Title: HSPA12A (Uncharacterized protein), Gallus gallus

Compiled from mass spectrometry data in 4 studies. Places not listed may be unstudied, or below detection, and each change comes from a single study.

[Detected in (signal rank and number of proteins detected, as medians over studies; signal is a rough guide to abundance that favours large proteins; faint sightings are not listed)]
brain; #670 of 6300 (1 study)
embryonic fibroblasts; #880 of 2300 (1 study)
chondrogenic micromass culture; #2200 of 5900 (1 study)
bursa of Fabricius (Gallus gallus with Reticuloendotheliosis virus); #3400 of 5600 (1 study)

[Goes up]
chondrogenic micromass cultures from chicken embryonic limb bud chondroprogenitor cells; day 15 vs day 1 of chondrogenic culture: 2.5-fold (n=3)
chondrogenic micromass cultures from chicken embryonic limb bud chondroprogenitor cells; day 6 vs day 1 of chondrogenic culture: 4.4-fold (n=3)